## Oryza sativa psaC Photosystem I iron-sulfur center

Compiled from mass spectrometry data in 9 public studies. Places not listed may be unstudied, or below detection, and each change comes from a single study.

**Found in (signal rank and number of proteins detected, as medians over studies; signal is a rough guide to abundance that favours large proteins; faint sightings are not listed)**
  leaf	no. 88 of 6800 (6 studies, 24 to 1800)
  leaf (Oryza sativa with Schizotetranychus oryzae)	no. 56 of 510 (1 study)
  shoot (Oryza sativa with Rhizoctonia solani)	no. 160 of 4300 (1 study)
  shoot	no. 200 of 4300 (1 study)
  seedling	no. 280 of 4200 (1 study)

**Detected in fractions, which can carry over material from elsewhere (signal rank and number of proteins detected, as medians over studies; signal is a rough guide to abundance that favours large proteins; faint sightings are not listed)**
  shoot, extracellular vesicles (Oryza sativa with Rhizoctonia solani)	no. 19 of 3300 (1 study)
  shoot, extracellular vesicles	no. 29 of 3900 (1 study)
  chloroplasts, membranes	no. 39 of 440 (1 study)